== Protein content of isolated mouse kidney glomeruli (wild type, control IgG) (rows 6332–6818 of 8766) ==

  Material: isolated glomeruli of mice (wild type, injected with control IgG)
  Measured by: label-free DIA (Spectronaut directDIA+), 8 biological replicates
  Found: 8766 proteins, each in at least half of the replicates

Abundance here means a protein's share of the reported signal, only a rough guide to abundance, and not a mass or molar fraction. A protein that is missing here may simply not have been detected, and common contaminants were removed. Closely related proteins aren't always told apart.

rank	gene	protein id	abundance (ppm)	found in
6332	Ccdc71	Q8VEG0	4.8	8/8
6333	Atad2b	E9Q166	4.8	8/8
6334	Lpin2	Q99PI5	4.8	8/8
6335	Ddx31	Q6NZQ2	4.8	8/8
6336	Clk3	O35492	4.8	8/8
6337	Cyb5r4	Q3TDX8	4.8	8/8
6338	Hs3st3a1	Q8BKN6	4.8	8/8
6339	Tmem237	Q3V0J1	4.8	8/8
6340	Ubap2	Q91VX2	4.8	8/8
6341	Kat6a	Q8BZ21	4.8	8/8
6342	Clec2d	Q91V08	4.8	8/8
6343	Mtres1	Q9CQF4	4.8	8/8
6344	Ap5m1	Q8BJ63	4.8	8/8
6345	Dhrs3	O88876	4.8	8/8
6346	Pold3	Q9EQ28	4.8	8/8
6347	Chst14	Q80V53	4.8	8/8
6348	Magi1	Q6RHR9	4.8	8/8
6349	Ncoa7	Q6DFV7	4.8	8/8
6350	Mrpl3	Q99N95	4.8	8/8
6351	Extl3	Q9WVL6	4.8	8/8
6352	Actr6	Q9D864	4.8	8/8
6353	F2rl3	O88634	4.8	8/8
6354	Mettl9	Q9EPL4	4.8	8/8
6355	Eef2k	O08796	4.8	8/8
6356	P01915	P01915	4.8	8/8
6357	Baz1a	O88379	4.8	8/8
6358	Pam	P97467	4.8	8/8
6359	Sirt5	Q8K2C6	4.8	8/8
6360	Als2cl	Q60I26	4.8	8/8
6361	Tmem209	Q8BRG8	4.8	8/8
6362	Slc30a6	Q8BJM5	4.7	8/8
6363	Plekha1	Q8BUL6	4.7	8/8
6364	Sh3pxd2a	O89032	4.7	8/8
6365	Tmem44	E9Q4M0	4.7	8/8
6366	Fermt1	P59113	4.7	8/8
6367	Uggt2	E9Q4X2	4.7	8/8
6368	Ctla2a	P12399	4.7	8/8
6369	Cnot8	Q9D8X5	4.7	8/8
6370	Wdtc1	Q80ZK9	4.7	8/8
6371	Thsd4	Q3UTY6	4.7	8/8
6372	Dmtn	Q9WV69	4.7	8/8
6373	Nubp2	Q9R061	4.7	8/8
6374	Cyth2	P63034	4.7	8/8
6375	C6	E9Q6D8	4.7	8/8
6376	Atp7a	Q64430	4.7	8/8
6377	Tomm22	Q9CPQ3	4.7	8/8
6378	Kri1	Q8VDQ9	4.7	8/8
6379	Cln8	Q9QUK3	4.7	7/8
6380	Prkcq	Q02111	4.7	8/8
6381	Nol9	Q3TZX8	4.7	8/8
6382	Parg	O88622	4.7	8/8
6383	Aqp2	P56402	4.7	7/8
6384	Ift122	Q6NWV3	4.7	8/8
6385	Mcm4	P49717	4.7	8/8
6386	Ttc13	A0A1L1SSC7	4.7	8/8
6387	Tmem94	Q7TSH8	4.7	8/8
6388	Upf3a	Q3ULJ3	4.7	6/8
6389	D3Ertd751e	Q8BGN2	4.7	7/8
6390	Retsat	Q64FW2	4.7	8/8
6391	Kct2	Q8K201	4.7	8/8
6392	Gpbp1	Q6NXH3	4.7	7/8
6393	Exosc1	Q9DAA6	4.7	8/8
6394	Ip6k1	Q6PD10	4.6	8/8
6395	Kat5	Q8CHK4	4.6	8/8
6396	Filip1l	Q6P6L0	4.6	8/8
6397	Arg1	Q61176	4.6	8/8
6398	Ppm1e	Q80TL0	4.6	8/8
6399	Abcc10	Q8R4P9	4.6	8/8
6400	Wipi1	Q8R3E3	4.6	8/8
6401	Krt8	P11679	4.6	8/8
6402	Ntmt1	Q8R2U4	4.6	8/8
6403	Vav3	Q9R0C8	4.6	8/8
6404	Tubgcp6	G5E8P0	4.6	8/8
6405	Lamc3	Q9R0B6	4.6	8/8
6406	Ccdc92	Q8VDN4	4.6	8/8
6407	Brk1	Q91VR8	4.6	8/8
6408	Ncapd2	Q8K2Z4	4.6	7/8
6409	Fiz1	Q9WTJ4	4.6	8/8
6410	Cbll1	Q9JIY2	4.6	8/8
6411	Mtcl1	Q3UHU5	4.6	8/8
6412	Gp1bb	P56400	4.6	8/8
6413	Brd8	Q8R3B7	4.6	8/8
6414	Map3k11	Q80XI6	4.6	8/8
6415	Gdpd5	Q640M6	4.6	8/8
6416	Wdr33	Q8K4P0	4.6	8/8
6417	Kmt2c	Q8BRH4	4.6	8/8
6418	Atpaf1	Q811I0	4.6	8/8
6419	Cfap36	Q8C6E0	4.6	8/8
6420	Fgfr1	P16092	4.6	8/8
6421	Med15	Q924H2	4.6	8/8
6422	Ryk	Q01887	4.6	8/8
6423	Prdm2	A2A7B5	4.6	8/8
6424	Slc25a21	Q8BZ09	4.6	8/8
6425	Cltrn	Q9ESG4	4.6	8/8
6426	Fv1	P70213	4.6	8/8
6427	Ncor2	Q9WU42	4.5	8/8
6428	Gypc	Q78HU7	4.5	8/8
6429	Papln	Q9EPX2	4.5	8/8
6430	Tmem9	Q9CR23	4.5	8/8
6431	Oga	Q9EQQ9	4.5	8/8
6432	Man1c1	Q6NXK9	4.5	8/8
6433	Mkln1	O89050	4.5	8/8
6434	Rint1	Q8BZ36	4.5	8/8
6435	Kmt2a	P55200	4.5	8/8
6436	Sgk3	Q9ERE3	4.5	8/8
6437	Pinx1	Q9CZX5	4.5	8/8
6438	Upf3b	Q3ULL6	4.5	8/8
6439	Tsen54	Q8C2A2	4.5	8/8
6440	Zscan21	Q07231	4.5	8/8
6441	Mrpl32	Q9DCI9	4.5	8/8
6442	Sf3b5	Q923D4	4.5	8/8
6443	Zbtb45	Q52KG4	4.5	7/8
6444	Syn1	O88935	4.5	8/8
6445	Robo4	Q8C310	4.5	8/8
6446	Lrrc41	Q8K1C9	4.5	8/8
6447	Gatc	Q8CBY0	4.5	8/8
6448	Cntfr	O88507	4.5	8/8
6449	Ppp6r2	Q8R3Q2	4.5	8/8
6450	Qprt	Q91X91	4.5	8/8
6451	Tmem147	Q9CQG6	4.5	8/8
6452	Ercc1	P07903	4.5	8/8
6453	Diablo	Q9JIQ3	4.5	8/8
6454	Zfyve27	Q3TXX3	4.5	8/8
6455	Brat1	Q8C3R1	4.5	8/8
6456	Gramd1a	Q8VEF1	4.5	8/8
6457	Rpusd4	Q9CWX4	4.5	8/8
6458	Tnmd	Q9EP64	4.5	8/8
6459	Arid4a	F8VPQ2	4.5	8/8
6460	Dmap1	Q9JI44	4.5	8/8
6461	Cpeb2	Q812E0	4.5	8/8
6462	Mthfd2l	D3YZG8	4.5	8/8
6463	Sncaip	Q99ME3	4.5	8/8
6464	Ptp4a1	Q63739	4.5	8/8
6465	Ttpal	Q9D3D0	4.5	8/8
6466	Bhmt	O35490	4.5	8/8
6467	Bicral	Q8CHH5	4.5	8/8
6468	Rab19	P35294	4.5	8/8
6469	Sh3bp5	Q9Z131	4.5	8/8
6470	Sptb	P15508	4.5	8/8
6471	Prdm10	Q3UTQ7	4.5	8/8
6472	Nr2c2ap	Q3TV70	4.5	8/8
6473	Ing4	Q8C0D7	4.5	8/8
6474	Apcs	P12246	4.5	8/8
6475	Tdg	P56581	4.5	7/8
6476	Cdkn2c	Q60772	4.4	7/8
6477	Tmed8	Q3UHI4	4.4	8/8
6478	Wdr35	Q8BND3	4.4	8/8
6479	Kifap3	P70188	4.4	8/8
6480	Slc30a5	Q8R4H9	4.4	8/8
6481	Yju2b	Q9D516	4.4	8/8
6482	Bbs9	Q811G0	4.4	8/8
6483	Zmym2	Q9CU65	4.4	8/8
6484	Med14	A2ABV5	4.4	8/8
6485	Ankib1	Q6ZPS6	4.4	8/8
6486	Trafd1	Q3UDK1	4.4	8/8
6487	Hdac6	Q9Z2V5	4.4	8/8
6488	Rufy2	Q8R4C2	4.4	8/8
6489	Hemk2	Q6SKR2	4.4	8/8
6490	Spryd3	E9Q9B3	4.4	8/8
6491	Pik3cb	Q8BTI9	4.4	8/8
6492	Ca8	P28651	4.4	7/8
6493	Ngrn	Q99KS2	4.4	8/8
6494	Ppp1r14a	Q91VC7	4.4	8/8
6495	Tep1	P97499	4.4	8/8
6496	Slc38a4	Q8R1S9	4.4	7/8
6497	Ptar1	A0A494B9V8	4.4	8/8
6498	Cbs	Q91WT9	4.4	8/8
6499	Ptcd2	Q8R3K3	4.4	8/8
6500	LRWD1	Q8BUI3	4.4	8/8
6501	Lad1	P57016	4.4	8/8
6502	Rchy1	Q9CR50	4.4	8/8
6503	Tmem263	Q9DAM7	4.4	8/8
6504	Znf423	Q80TS5	4.4	8/8
6505	Pgap1	Q3UUQ7	4.4	8/8
6506	Armcx3	Q8BHS6	4.4	8/8
6507	Tcf25	Q8R3L2	4.4	8/8
6508	Dnlz	Q9D113	4.4	8/8
6509	Plekhh1	Q80TI1	4.4	8/8
6510	Dmwd	Q08274	4.4	8/8
6511	Sec14l2	Q99J08	4.4	8/8
6512	Zhx1	P70121	4.4	8/8
6513	Lpin1	Q91ZP3	4.4	8/8
6514	Cd2bp2	Q9CWK3	4.4	8/8
6515	Smyd5	Q3TYX3	4.4	8/8
6516	Nsmce4a	G3XA30	4.4	8/8
6517	Tbc1d24	Q3UUG6	4.4	8/8
6518	Ahr	P30561	4.4	8/8
6519	Il2rg	P34902	4.4	8/8
6520	Pusl1	A2ADA5	4.4	8/8
6521	Mdc1	Q5PSV9	4.4	8/8
6522	Sox17	Q61473	4.4	8/8
6523	Rnaset2a/Rnaset2b	C0HKG5	4.3	8/8
6524	Sde2	Q8K1J5	4.3	8/8
6525	Ercc2	O08811	4.3	8/8
6526	Sfrp1	Q8C4U3	4.3	4/8
6527	Clmn	Q8C5W0	4.3	8/8
6528	Gpsm1	Q6IR34	4.3	8/8
6529	Foxj3	Q8BUR3	4.3	8/8
6530	Dlg2	Q91XM9	4.3	8/8
6531	Fam184b	Q0KK56	4.3	8/8
6532	Hmg20b	Q9Z104	4.3	8/8
6533	Nubpl	Q9CWD8	4.3	8/8
6534	Angptl7	Q8R1Q3	4.3	8/8
6535	Mau2	Q9D2X5	4.3	8/8
6536	Tbl3	Q8C4J7	4.3	8/8
6537	Ttc21b	Q0HA38	4.3	8/8
6538	Map3k6	Q9WTR2	4.3	8/8
6539	Polg2	Q9QZM2	4.3	8/8
6540	Maco1	Q7TQE6	4.3	8/8
6541	Idua	P48441	4.3	8/8
6542	Dcdc2	Q5DU00	4.3	8/8
6543	Fig4	Q91WF7	4.3	8/8
6544	Crppa	Q5RJG7	4.3	8/8
6545	Mpc2	Q9D023	4.3	8/8
6546	Tmem126b	Q9D1R1	4.3	8/8
6547	Nsun5	Q8K4F6	4.3	8/8
6548	Tmem260	Q8BMD6	4.3	8/8
6549	Crlf2	Q8CII9	4.3	8/8
6550	Krt18	P05784	4.3	8/8
6551	C1galt1c1	Q9JMG2	4.3	8/8
6552	St6gal1	Q64685	4.3	8/8
6553	Mdp1	Q9D967	4.3	8/8
6554	Spry4	Q9WTP2	4.3	8/8
6555	Spns1	Q8R0G7	4.3	8/8
6556	Dut	Q9CQ43	4.3	8/8
6557	Kin	Q8K339	4.3	8/8
6558	Znf668	Q8K2R5	4.3	8/8
6559	Pno1	Q9CPS7	4.3	8/8
6560	Cyth4	Q80YW0	4.3	8/8
6561	Senp1	P59110	4.2	8/8
6562	Ca14	Q9WVT6	4.2	8/8
6563	Cbx8	Q9QXV1	4.2	8/8
6564	Tmem51	Q99LG1	4.2	8/8
6565	Abitram	Q80ZQ9	4.2	8/8
6566	Glb1l2	Q3UPY5	4.2	8/8
6567	Tsc22d2	E9Q7M2	4.2	8/8
6568	Amph	Q7TQF7	4.2	8/8
6569	Slco1a1	Q9QXZ6	4.2	8/8
6570	Mtg1	Q8R2R6	4.2	8/8
6571	Tdp1	Q8BJ37	4.2	8/8
6572	Cdc42ep3	Q9CQC5	4.2	8/8
6573	Tfrc	Q62351	4.2	8/8
6574	Ddx24	Q9ESV0	4.2	8/8
6575	Calml4	Q91WQ9	4.2	8/8
6576	Rcbtb1	Q6NXM2	4.2	8/8
6577	Ankrd27	Q3UMR0	4.2	8/8
6578	Sh2b3	O09039	4.2	8/8
6579	Btrc	Q3ULA2	4.2	8/8
6580	Arhgap6	O54834	4.2	8/8
6581	Ferry3	Q91YN0	4.2	8/8
6582	Gata2	O09100	4.2	8/8
6583	Dnajb12	Q9QYI4	4.2	8/8
6584	Apod	P51910	4.2	8/8
6585	Rnf5	O35445	4.2	7/8
6586	Armcx4	E9PWM3	4.2	8/8
6587	Scrn1	Q9CZC8	4.2	8/8
6588	Rnf181	Q9CY62	4.2	8/8
6589	Elp4	Q9ER73	4.2	8/8
6590	Ccnh	Q61458	4.2	8/8
6591	Phf10	Q9D8M7	4.2	8/8
6592	Irak1	Q62406	4.2	8/8
6593	Phykpl	Q8R1K4	4.2	7/8
6594	Gtf2a1	Q99PM3	4.2	8/8
6595	P33monox	Q9DBN4	4.2	8/8
6596	Galntl6	E5D8G1	4.2	8/8
6597	Gba2	Q69ZF3	4.2	8/8
6598	Mfsd8	Q8BH31	4.2	8/8
6599	Utp3	Q9JI13	4.2	8/8
6600	Tdrd7	Q8K1H1	4.2	8/8
6601	Pde9a	O70628	4.2	8/8
6602	Znf346	Q9R0B7	4.2	8/8
6603	Aftph	Q80WT5	4.2	8/8
6604	Clcn6	O35454	4.2	8/8
6605	Rad9a	Q9Z0F6	4.2	8/8
6606	Cyp2d9	P11714	4.2	8/8
6607	Cd74	P04441	4.2	8/8
6608	Rnf216	P58283	4.2	8/8
6609	Coil	Q5SU73	4.2	8/8
6610	Plekhf1	Q3TB82	4.2	8/8
6611	Ncoa3	O09000	4.2	8/8
6612	Hlcs	Q920N2	4.2	8/8
6613	Slc25a45	Q8CFJ7	4.2	8/8
6614	Ahsg	P29699	4.2	8/8
6615	Rps6kb1	Q8BSK8	4.2	8/8
6616	Msmo1	Q9CRA4	4.2	8/8
6617	Loxl1	P97873	4.2	8/8
6618	Mipep	A6H611	4.2	8/8
6619	Jmjd1c	Q69ZK6	4.2	8/8
6620	Rxra	P28700	4.1	8/8
6621	Als2	Q920R0	4.1	8/8
6622	Amn	Q99JB7	4.1	8/8
6623	Eif4enif1	Q9EST3	4.1	8/8
6624	Cep164	Q5DU05	4.1	7/8
6625	Tbpl1	P62340	4.1	8/8
6626	Fer	P70451	4.1	8/8
6627	Unc13b	Q9Z1N9	4.1	8/8
6628	St3gal3	P97325	4.1	8/8
6629	Med23	Q80YQ2	4.1	8/8
6630	Ell	O08856	4.1	8/8
6631	Isca1	Q9D924	4.1	8/8
6632	Znf366	Q6NS86	4.1	8/8
6633	Tlr2	Q9QUN7	4.1	7/8
6634	Prkrip1	Q9CWV6	4.1	7/8
6635	Usp33	Q8R5K2	4.1	8/8
6636	Rnasel	Q05921	4.1	8/8
6637	Selenok	Q9JLJ1	4.1	8/8
6638	Rsbn1l	D3Z0K6	4.1	8/8
6639	Nadsyn1	Q711T7	4.1	8/8
6640	Nol10	Q5RJG1	4.1	8/8
6641	Tex2	Q6ZPJ0	4.1	8/8
6642	Sting1	Q3TBT3	4.1	8/8
6643	Cd248	Q91V98	4.1	8/8
6644	Cnot11	Q9CWN7	4.1	8/8
6645	Ltv1	Q6NSQ7	4.1	8/8
6646	Bltp3b	A2RSJ4	4.1	8/8
6647	Cdh1	P09803	4.1	8/8
6648	Ezh1	P70351	4.1	8/8
6649	Cpt1c	Q8BGD5	4.1	8/8
6650	Birc2	Q62210	4.1	8/8
6651	Hps6	Q8BLY7	4.1	8/8
6652	Epop	Q7TNS8	4.1	7/8
6653	Ttf1	Q62187	4.1	8/8
6654	Mtus1	Q5HZI1	4.1	8/8
6655	Polk	Q9QUG2	4.1	8/8
6656	Atn1	O35126	4.1	8/8
6657	Mblac1	Q8BWY4	4.1	8/8
6658	Mvb12b	Q6KAU4	4.1	8/8
6659	Zbed6	D2EAC2	4.1	8/8
6660	Ttc17	E9PVB5	4.1	8/8
6661	Eny2	Q9JIX0	4.1	8/8
6662	Dlg5	E9Q9R9	4.1	8/8
6663	Steep1	Q8VDP2	4.1	8/8
6664	Cox18	Q8VC74	4.1	8/8
6665	Casz1	Q9CWL2	4	8/8
6666	Syde2	E9PUP1	4	8/8
6667	Cops8	Q8VBV7	4	8/8
6668	Kcmf1	Q80UY2	4	8/8
6669	Dpy19l4	A2AJQ3	4	8/8
6670	Zbtb4	Q5F293	4	8/8
6671	Irag2	Q60664	4	8/8
6672	Cyba	Q61462	4	8/8
6673	Top2a	Q01320	4	8/8
6674	Bnip3l	Q9Z2F7	4	8/8
6675	Q5XFZ0	Q5XFZ0	4	8/8
6676	Crtc2	Q3U182	4	7/8
6677	Ube3b	Q9ES34	4	8/8
6678	Jpt1	P97825	4	8/8
6679	Mllt6	B1AR10	4	8/8
6680	Zfp91	Q62511	4	8/8
6681	Vma22	Q8VE99	4	8/8
6682	Rbm24/Rbm38	D3Z4I3	4	8/8
6683	Hsd3b3	P26150	4	8/8
6684	Dctpp1	Q9QY93	4	8/8
6685	Glod5	Q9D8I3	4	6/8
6686	Ppil4	Q9CXG3	4	8/8
6687	Dtx2	Q8R3P2	4	8/8
6688	Espn	Q9ET47	4	8/8
6689	Btbd2	E9PY28	4	8/8
6690	Ranbp6	Q8BIV3	4	8/8
6691	Tmco6	Q8BQX5	4	7/8
6692	Ctsg	P28293	4	4/8
6693	Get1	Q8K0D7	4	8/8
6694	Cygb	Q9CX80	4	8/8
6695	Retreg3	Q9CQV4	4	8/8
6696	Fam168a	Q8BGZ2	4	8/8
6697	Chm	Q9QXG2	4	8/8
6698	Bin3	Q9JI08	4	8/8
6699	Gtf2e1	Q9D0D5	4	8/8
6700	Cfp	P11680	4	8/8
6701	Hsd3b4	Q61767	4	8/8
6702	Maf1	Q9D0U6	4	8/8
6703	Cdr2l	A2A6T1	4	8/8
6704	Sfxn2	Q925N2	4	8/8
6705	Kif16b	B1AVY7	3.9	8/8
6706	Senp8	Q9D2Z4	3.9	8/8
6707	Dusp28	Q8BTR5	3.9	8/8
6708	Map3k4	O08648	3.9	8/8
6709	Stxbp4	Q9WV89	3.9	8/8
6710	Mideas	E9Q2I4	3.9	8/8
6711	Spred2	Q924S7	3.9	8/8
6712	Ccnl2	Q9JJA7	3.9	8/8
6713	Rbms1	Q91W59	3.9	8/8
6714	Sirt7	Q8BKJ9	3.9	8/8
6715	Uri1	Q3TLD5	3.9	8/8
6716	Alpk1	Q9CXB8	3.9	8/8
6717	F2r	P30558	3.9	8/8
6718	Coa6	Q8BGD8	3.9	8/8
6719	Slc27a1	Q60714	3.9	8/8
6720	Mbtps1	Q9WTZ2	3.9	8/8
6721	Mmp23	O88676	3.9	8/8
6722	Vmp1	Q99KU0	3.9	8/8
6723	Lig1	P37913	3.9	8/8
6724	Ftsj1	Q8CBC7	3.9	8/8
6725	Zkscan1	Q8BGS3	3.9	8/8
6726	Mef2d	Q63943	3.9	8/8
6727	Nifk	Q91VE6	3.9	8/8
6728	Bri3bp	Q8BXV2	3.9	8/8
6729	Mllt1	Q9ERL0	3.9	8/8
6730	Cep192	E9Q4Y4	3.9	8/8
6731	AW551984	Q8BGF0	3.9	7/8
6732	Lsm14b	Q8CGC4	3.9	8/8
6733	Cobl	Q5NBX1	3.9	8/8
6734	Mks1	Q5SW45	3.9	8/8
6735	Med22	Q62276	3.9	8/8
6736	Gorasp2	Q99JX3	3.9	8/8
6737	Fbxo46	Q8BG80	3.9	8/8
6738	Gnptg	Q6S5C2	3.9	8/8
6739	Ddx51	Q6P9R1	3.9	8/8
6740	Crbn	Q8C7D2	3.9	8/8
6741	Adamts9	E9PUN6	3.9	8/8
6742	Oasl1	Q8VI94	3.9	8/8
6743	Zfp37	P17141	3.9	8/8
6744	Xiap	Q60989	3.9	8/8
6745	Slc41a1	Q8BJA2	3.9	5/8
6746	Faah	O08914	3.9	8/8
6747	Itgb8	Q0VBD0	3.9	8/8
6748	Ipo8	Q7TMY7	3.9	8/8
6749	Ifit2	Q64112	3.9	8/8
6750	Dync2li1	Q8K0T2	3.9	8/8
6751	Klhl22	Q99JN2	3.9	8/8
6752	Ndufaf5	A2APY7	3.9	8/8
6753	Tcp11l1	Q8BTG3	3.9	8/8
6754	Bmi1	P25916	3.9	8/8
6755	Hat1	Q8BY71	3.9	8/8
6756	Ext2	P70428	3.9	8/8
6757	Slc4a7	Q8BTY2	3.9	8/8
6758	Gatad1	Q920S3	3.9	8/8
6759	Dvl1	P51141	3.9	8/8
6760	Zbtb7a	O88939	3.9	8/8
6761	Nfxl1	E9Q8I7	3.9	8/8
6762	Pygo2	Q80V76	3.9	8/8
6763	Paxip1	Q6NZQ4	3.9	8/8
6764	Smg5	Q6ZPY2	3.9	8/8
6765	Mrps18a	Q99N85	3.9	8/8
6766	Ddx10	Q80Y44	3.9	8/8
6767	Plau	P06869	3.9	8/8
6768	Ss18	Q62280	3.8	8/8
6769	Klhl15	A2AAX3	3.8	8/8
6770	Rbbp6	P97868	3.8	8/8
6771	Galnt4	O08832	3.8	8/8
6772	Polr1a	O35134	3.8	8/8
6773	Jarid2	Q62315	3.8	8/8
6774	Mapkbp1	Q6NS57	3.8	7/8
6775	Acmsd	Q8R519	3.8	8/8
6776	Egf	P01132	3.8	8/8
6777	Tgfbr1	Q64729	3.8	8/8
6778	Tm7sf2	Q71KT5	3.8	8/8
6779	Elk3	P41971	3.8	8/8
6780	Kat2b	Q9JHD1	3.8	8/8
6781	Slx9	P58468	3.8	8/8
6782	Mob3a	Q8BSU7	3.8	8/8
6783	P3h4	Q8K2B0	3.8	8/8
6784	Rb1	P13405	3.8	8/8
6785	Bloc1s4	Q8VED2	3.8	8/8
6786	Klhl20	Q8VCK5	3.8	8/8
6787	Evi5l	H3BKQ3	3.8	8/8
6788	Psen2	Q61144	3.8	8/8
6789	Gpt	Q8QZR5	3.8	8/8
6790	Lats1	Q8BYR2	3.8	8/8
6791	Tcf20	Q9EPQ8	3.8	8/8
6792	Ulk3	Q3U3Q1	3.8	8/8
6793	Spice1	Q8C804	3.8	8/8
6794	Fam241a	Q9CZL2	3.8	8/8
6795	Slc6a20b	O88575	3.8	8/8
6796	Slc10a2	P70172	3.8	6/8
6797	Dera	Q91YP3	3.8	8/8
6798	Igkv8-28	A0A075B5N3	3.8	6/8
6799	Prpf40b	Q80W14	3.8	8/8
6800	Serpinb8	O08800	3.8	8/8
6801	Vps13b	Q80TY5	3.8	8/8
6802	Polr2m	Q6P6I6	3.8	8/8
6803	Eif4e2	Q8BMB3	3.8	8/8
6804	Gde1	Q9JL56	3.8	8/8
6805	Crtc3	Q91X84	3.8	8/8
6806	Lyrm7	Q9DA03	3.8	8/8
6807	Syngr3	Q8R191	3.8	8/8
6808	Arl5b	Q9D4P0	3.8	6/8
6809	0610012G03Rik	A0A0J9YTR2	3.8	8/8
6810	Orai1	Q8BWG9	3.8	8/8
6811	Jak2	Q62120	3.8	8/8
6812	Zfp759	Q7M6X3	3.8	8/8
6813	Pdpn	Q62011	3.8	8/8
6814	Peli2	Q8BST6	3.8	8/8
6815	Rhbdl3	P58873	3.8	8/8
6816	Rai1	Q61818	3.7	8/8
6817	Cd84	Q18PI6	3.7	8/8
6818	Nudt8	Q9CR24	3.7	8/8